# Homo sapiens OVCA2 Esterase OVCA2 (entries 1 to 223 of 446)

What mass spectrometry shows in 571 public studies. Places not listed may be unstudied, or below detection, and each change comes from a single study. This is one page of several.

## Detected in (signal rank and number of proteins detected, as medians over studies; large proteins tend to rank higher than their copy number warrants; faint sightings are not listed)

  A549-ACE2 cells (Homo sapiens with Severe acute respiratory syndrome-related coronavirus) — #780 of 5700 (1 study)
  jejunal enteroids — #1000 of 6700 (1 study)
  1321N1 cells — #1500 of 11000 (1 study)
  blood — #850 of 3400 (1 study)
  memory T cells — #1200 of 5500 (1 study)
  intestinal organoid monolayers (Homo sapiens with microbial community) — #1300 of 6300 (1 study)
  A549 cells (Homo sapiens with Influenza B virus) — #1200 of 5300 (1 study)
  lentoid bodies — #1600 of 8700 (1 study)
  NCI-H660 cells — #1700 of 9500 (1 study)
  kidney endothelial cells — #1600 of 8500 (1 study)
  lung endothelial cells — #1600 of 8500 (1 study)
  skin organoid epidermis — #1500 of 7100 (1 study)
  microglia — #1600 of 7200 (1 study)
  cultured adipocytes — #1400 of 6000 (1 study)
  LN-229 cells — #610 of 1100 (1 study)
  IMR-90 cells — #1600 of 7500 (1 study)
  cardiac endothelial cells — #1700 of 8400 (1 study)
  OPM-2 cells — #1700 of 8100 (1 study)
  aortic endothelial cells — #1800 of 8600 (1 study)
  iPSC-derived macrophages — #1400 of 5300 (3 studies, 1300 to 2400)
  bronchial epithelial cells (Homo sapiens with Severe acute respiratory syndrome-related coronavirus) — #1400 of 5400 (1 study)
  brain endothelial cells — #1800 of 8500 (1 study)
  organotypic epidermis — #1600 of 6700 (1 study)
  A375R cells — #1500 of 5600 (1 study)
  bronchial epithelial cells (Homo sapiens with Severe acute respiratory syndrome coronavirus 2) — #1500 of 5400 (1 study)
  bronchial epithelial cells — #1500 of 5500 (1 study)
  jejunal mucosa — #1700 of 6400 (1 study)
  H1299 cells — #1600 of 5900 (2 studies, 1400 to 1800)
  jejunal enterocytes — #1600 of 6200 (1 study)
  liver endothelial cells — #1900 of 8400 (1 study)
  pancreatic stellate cells — #1400 of 4200 (1 study)
  BT-20 cells — #1300 of 4000 (1 study)
  dental pulp stem cells — #1400 of 4400 (1 study)
  NUGC cells — #1000 of 2200 (1 study)
  melanoma — #1800 of 7300 (3 studies, 1300 to 4100)
  blood outgrowth endothelial cells — #2000 of 8300 (1 study)
  SK-MEL-28 cells — #2300 of 11000 (1 study)
  endothelial colony forming cells — #2000 of 8300 (1 study)
  coronary artery endothelial cells — #1500 of 4700 (3 studies, 1300 to 2200)
  LM3 cells — #1600 of 5300 (1 study)
  LNCaP cells — #1800 of 6100 (6 studies, 1200 to 4100)
  naive T cells — #1700 of 5400 (1 study)
  LX-2 cells — #2100 of 7300 (2 studies, 1500 to 2700)
  iPSC-derived dopaminergic neurons — #2300 of 8800 (1 study)
  MDA-MB-415 cells — #1600 of 4000 (1 study)
  cancer-associated fibroblasts — #2000 of 6700 (2 studies, 1800 to 2200)
  pancreatic stroma — #1800 of 5300 (1 study)
  U251 cells — #1800 of 5400 (1 study)
  MCF-7 cells — #2000 of 6100 (20 studies, middle half 1700 to 3100)
  iPSC-derived microglia — #1800 of 5000 (2 studies, 1600 to 2000)
  pancreatic cancer cell lines — #1500 of 3500 (1 study)
  lymphoma cell lines — #2500 of 9100 (1 study)
  MKN cells — #1200 of 2200 (1 study)
  exocrine pancreas parenchyma — #2000 of 5900 (1 study)
  PC-3 cells — #2400 of 8300 (2 studies, 1800 to 2900)
  SK-N-SH cells (Homo sapiens with West Nile virus) — #1500 of 3200 (1 study)
  lung adenocarcinoma cells — #2200 of 7100 (2 studies, 1700 to 2800)
  DU145 cells — #2100 of 6000 (1 study)
  LS174T cells — #2100 of 6000 (1 study)
  iPSC-derived astrocytes — #2200 of 6800 (2 studies, 1100 to 3300)
  prostate tumor orthograft (Homo sapiens with Mus musculus) — #1500 of 3000 (1 study)
  UM-UC-3 cells — #2000 of 5200 (1 study)
  mature monocyte-derived dendritic cells (Homo sapiens with human herpesvirus 2) — #1700 of 3800 (1 study)
  brain microvascular endothelial cells — #2000 of 4900 (5 studies, 1500 to 2300)
  leukemic stem/progenitor cells — #2500 of 7800 (1 study)
  SK-N-SH cells (Homo sapiens with Japanese encephalitis virus) — #1600 of 3200 (1 study)
  monocyte-derived macrophages — #2100 of 5800 (5 studies, 210 to 4000)
  EBC-1 cells — #2000 of 5000 (2 studies, 1600 to 2400)
  bone marrow mesenchymal progenitor cells — #1700 of 3500 (1 study)
  prostate cancer organoids — #2400 of 7100 (1 study)
  A549 cells — #2300 of 6300 (24 studies, middle half 1700 to 3700)
  A1847 cells — #1900 of 4400 (1 study)
  A549-ACE2 cells (Homo sapiens with Severe acute respiratory syndrome coronavirus 2) — #2100 of 5400 (2 studies, 780 to 3500)
  A375 cells — #2300 of 6100 (11 studies, middle half 2100 to 3200)
  cholangiocytes — #2500 of 7500 (1 study)
  SK-N-SH cells — #1700 of 3300 (1 study)
  bone marrow mesenchymal stromal cells — #2300 of 5800 (1 study)
  CD8+ T cell clones — #1600 of 2800 (1 study)
  N/TERT keratinocytes — #2000 of 4700 (1 study)
  A549-ACE2 cells — #2200 of 5400 (2 studies, 780 to 3600)
  HCC1937 cells — #1900 of 4100 (1 study)
  peripheral blood mononuclear cells — #2300 of 5900 (2 studies, 1900 to 2700)
  aortic smooth muscle cells — #2200 of 5300 (1 study)
  CD8+ T cells — #1600 of 2900 (1 study)
  LPS141 cells — #2500 of 6600 (1 study)
  SK-N-SH cells (Homo sapiens with Severe acute respiratory syndrome coronavirus 2) — #2100 of 4600 (1 study)
  hTERT RPE-1 cells — #2400 of 6100 (2 studies, 1900 to 2800)
  H441 cells — #2700 of 7700 (2 studies, 2600 to 2800)
  macrophages — #1800 of 3600 (2 studies, 1700 to 2000)
  143B cells — #2100 of 4500 (1 study)
  MelJuSo cells — #2500 of 6700 (1 study)
  Huh7 xenograft tumor (Homo sapiens with Mus musculus) — #2100 of 4400 (1 study)
  A2780 cells — #2400 of 6100 (4 studies, 1400 to 3100)
  lung tumor — #2400 of 5700 (2 studies, 2200 to 2500)
  glioblastoma primary cells — #1800 of 3200 (1 study)
  enteroids — #2500 of 6300 (1 study)
  iPSC-derived cardiomyocytes — #2500 of 6400 (4 studies, 1400 to 4400)
  HFF-1 cells (Homo sapiens with Monkeypox virus) — #1700 of 3000 (1 study)
  HMC3 cells — #2900 of 8100 (2 studies, 2000 to 3700)
  skin fibroblasts — #2100 of 4500 (5 studies, 810 to 2400)
  SCaBER cells — #2300 of 5400 (1 study)
  tear fluid — #1700 of 2800 (2 studies)
  bladder cancer cell lines — #2200 of 4900 (1 study)
  SQ20B cells — #1800 of 3200 (1 study)
  lung microvascular endothelial cells — #2200 of 4600 (1 study)
  IGROV1 cells — #2300 of 5200 (1 study)
  synovial fibroblasts — #2500 of 6000 (1 study)
  sperm — #2300 of 5000 (5 studies, 1500 to 2600)
  monocyte-derived mature dendritic cells — #2000 of 3900 (1 study)
  skeletal muscle myotubes — #1900 of 3300 (1 study)
  SK-MEL-2 cells — #2600 of 6600 (1 study)
  monocyte-derived mature dendritic cells (Homo sapiens with Human alphaherpesvirus 2) — #2000 of 3900 (1 study)
  OV81.2 cells — #2800 of 7200 (1 study)
  NCI-H2030 cells — #2500 of 5600 (2 studies, 2000 to 2900)
  glioblastoma cells — #2000 of 3600 (3 studies, 1600 to 2100)
  A549 cells (Homo sapiens with Human adenovirus C serotype 5) — #2500 of 5600 (1 study)
  placenta barrier model — #2800 of 7000 (1 study)
  monocyte-derived mature dendritic cells (Homo sapiens with Human alphaherpesvirus 1) — #2100 of 3900 (1 study)
  A549 cells (Homo sapiens with Severe acute respiratory syndrome coronavirus 2) — #2200 of 4500 (3 studies, 1600 to 3800)
  MV4-11 cells — #2700 of 6700 (4 studies, 2200 to 3900)
  cancer cell lines — #2700 of 6600 (1 study)
  RPE1 cells — #2400 of 5100 (2 studies, 2300 to 2500)
  AML cells — #2600 of 6200 (2 studies, 2100 to 3100)
  epithelial cells — #1800 of 2900 (1 study)
  intestinal epithelial cell monolayers — #2500 of 5500 (1 study)
  mature monocyte-derived dendritic cells — #2100 of 3800 (1 study)
  induced pluripotent stem cells — #3000 of 7900 (9 studies, middle half 2300 to 3800)
  gingival fibroblasts (Homo sapiens with Human alphaherpesvirus 1) — #2500 of 5200 (1 study)
  mobilized peripheral blood CD34+ cells — #3100 of 8300 (1 study)
  HaCaT cells — #2700 of 6200 (4 studies, 1600 to 4000)
  hepatocyte spheroids — #2000 of 3400 (2 studies, 1900 to 2100)
  OCI-AML5 cells — #2600 of 5900 (1 study)
  Caco-2 cells — #2500 of 5200 (3 studies, 2000 to 2800)
  stem cell-derived cardiomyocyte aggregates — #2200 of 4000 (1 study)
  THP-1 cells (Homo sapiens with Semliki Forest virus) — #2400 of 4900 (1 study)
  NCI-H292 cells — #2700 of 6000 (1 study)
  HPAF-II cells — #2000 of 3400 (2 studies, 1200 to 2800)
  HMEC-1 cells — #2000 of 3300 (1 study)
  HEK293T cells — #2700 of 6100 (24 studies, middle half 2100 to 3200)
  HFF-1 cells — #2200 of 4000 (3 studies, 1800 to 4500)
  MM.1S cells — #2800 of 6400 (6 studies, 2100 to 5600)
  A549 cells (Homo sapiens with Influenza A virus) — #2600 of 5600 (3 studies, 1300 to 5600)
  LP-1 cells — #3200 of 8100 (1 study)
  VCaP cells — #2800 of 6300 (2 studies, 2700 to 2900)
  AsPC-1 cells — #2600 of 5300 (2 studies, 2000 to 3200)
  meibomian gland carcinoma cells — #2200 of 3800 (1 study)
  SIG-M5 cells — #2700 of 5800 (1 study)
  skeletal muscle — #2500 of 4900 (2 studies, 1800 to 3200)
  HUVEC — #2900 of 6500 (5 studies, 2000 to 3900)
  RD cells (Homo sapiens with Enterovirus A71) — #1800 of 2600 (1 study)
  BT-549 cells — #2500 of 4800 (1 study)
  Ishikawa cells — #2200 of 3900 (1 study)
  LS180 cells — #3700 of 11000 (1 study)
  neutrophils — #2500 of 5000 (1 study)
  OCI-AML2 cells — #2600 of 5200 (2 studies, 2500 to 2700)
  VL-17A cells — #2800 of 6100 (1 study)
  epidermis of skin equivalent — #2200 of 3700 (1 study)
  SD-1 cells — #2700 of 5700 (1 study)
  dermal fibroblasts — #2800 of 5900 (5 studies, 1700 to 4000)
  OCI-AML3 cells — #2600 of 5100 (2 studies, 2400 to 2800)
  interventricular septum — #2700 of 5400 (1 study)
  Calu-3 cells (Homo sapiens with Severe acute respiratory syndrome coronavirus 2) — #2800 of 5800 (2 studies, 2200 to 3400)
  HBEC3-KT cells — #2500 of 4600 (1 study)
  breast tumor — #2500 of 4600 (1 study)
  tonsil — #2600 of 5000 (1 study)
  MDA-MB-231 cells — #2800 of 5700 (12 studies, middle half 2400 to 3200)
  endothelial cells — #2400 of 4300 (1 study)
  HEK293 cells — #3100 of 7100 (26 studies, middle half 2600 to 3700)
  Jurkat cells — #3100 of 7200 (6 studies, 1800 to 6200)
  AGS cells — #3000 of 6400 (2 studies, 2500 to 3400)
  U-937 cells — #2600 of 5100 (4 studies, 1300 to 4500)
  Ramos cells — #2800 of 5500 (2 studies, 2500 to 3000)
  telencephalic organoids — #2900 of 5900 (1 study)
  liver sinusoidal endothelial cells — #3100 of 6800 (1 study)
  CD4+CCR6+ T cells — #2600 of 5000 (1 study)
  Flp-In 293 cells — #3300 of 7700 (1 study)
  Caco-2 cells (Homo sapiens with Severe acute respiratory syndrome coronavirus 2) — #2600 of 4700 (2 studies, 2400 to 2800)
  1BR3-hTERT cells — #3200 of 7400 (1 study)
  prostate cancer cells — #3700 of 9600 (1 study)
  NCI-H23 cells — #2800 of 5400 (2 studies, 1500 to 4100)
  HCT116 cells — #3000 of 6500 (16 studies, middle half 2700 to 4000)
  WM239A cells — #3200 of 7200 (1 study)
  myoblasts — #2200 of 3400 (1 study)
  GAMG cells — #3200 of 7000 (2 studies, 2900 to 3400)
  MRC-5 cells (Homo sapiens with Simian adenovirus Y25 with Severe acute respiratory syndrome coronavirus 2) — #2900 of 5900 (1 study)
  THP-1 cells (Homo sapiens with Mycobacterium marinum) — #2100 of 3100 (1 study)
  OVCAR-8 cells — #3000 of 6300 (2 studies, 2600 to 3500)
  JSQ-3 cells — #2200 of 3300 (1 study)
  Caki-2 cells — #2200 of 3300 (1 study)
  dermal lymphatic endothelial cells — #2600 of 4600 (1 study)
  hESC-derived organoids — #3300 of 7200 (1 study)
  SH-SY5Y cells — #3300 of 7300 (12 studies, middle half 2400 to 4200)
  cultured cancer cells — #3600 of 8300 (1 study)
  T47D cells — #2500 of 4300 (4 studies, 1600 to 3100)
  ACHN cells — #2300 of 3400 (1 study)
  H4 cells — #2800 of 5100 (1 study)
  DLD-1 cells — #3700 of 8900 (3 studies, 2500 to 3800)
  SW480 cells — #3600 of 8200 (4 studies, 3000 to 4700)
  HepG2 cells — #3300 of 7200 (14 studies, middle half 3100 to 4500)
  SNU-387 cells — #3100 of 6300 (2 studies, 2900 to 3400)
  low-density neutrophils — #2200 of 3200 (1 study)
  HEL cells — #2900 of 5500 (1 study)
  granulosa cells — #2800 of 5200 (2 studies, 2600 to 3100)
  colorectal cancer organoids — #3200 of 6400 (1 study)
  umbilical vein endothelial cells — #3000 of 5900 (3 studies, 2900 to 3000)
  mammary epithelial and breast cancer cell lines — #2600 of 4300 (1 study)
  U-87 MG cells — #3500 of 7900 (2 studies, 2800 to 4200)
  MM6 cells — #3100 of 5900 (1 study)
  pancreatic cancer cells — #3300 of 7000 (2 studies, 2800 to 3800)
  Panc-1 cells — #3200 of 6600 (5 studies, 1700 to 3700)
  keratinocytes — #2500 of 3800 (2 studies, 2100 to 2800)
  cardiac organoids — #2500 of 3900 (1 study)
  entorhinal cortex — #2800 of 4800 (1 study)
  trophectoderm-like cells — #3700 of 8600 (1 study)
  hippocampus — #2900 of 5300 (1 study)
  EGI-1 cells — #3100 of 5800 (1 study)
  SK-N-BE(2)-C cells — #2800 of 4700 (1 study)
  skin — #3000 of 5400 (1 study)
  paraganglioma — #2400 of 3500 (1 study)
  BeWo b30 cells — #2500 of 4000 (1 study)
  pancreatic duct-like organoids — #2900 of 5200 (2 studies, 2300 to 3500)
  BJ-5ta cells — #3300 of 6400 (1 study)
  myocardium — #3100 of 6000 (1 study)